Title: Lactate and TCA-cycle acids in human donor liver biopsies from deceased donors who died of anoxia

Right-lobe wedge biopsies were taken from deceased donors' livers during cold storage before transplantation and flash frozen immediately. These donors had died of anoxia. Lactate and several tricarboxylic acid (TCA) cycle intermediates were quantified with a targeted liquid chromatography–tandem mass spectrometry assay.

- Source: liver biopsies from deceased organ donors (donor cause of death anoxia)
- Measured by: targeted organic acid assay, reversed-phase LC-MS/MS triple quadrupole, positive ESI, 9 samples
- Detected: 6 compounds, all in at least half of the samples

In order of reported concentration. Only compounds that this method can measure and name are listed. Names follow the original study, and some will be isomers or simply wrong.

- Lactic acid
- Malic acid
- Succinic acid
- Fumaric acid
- Citric acid
- 2-Oxoglutaric acid

Lactate far exceeds the TCA-cycle acids, in keeping with anaerobic glycolysis during donor hypoxia and cold ischemia. Among the cycle intermediates, malate and succinate are well above citrate and 2-oxoglutarate. Succinate buildup is a recognised feature of ischemic tissue.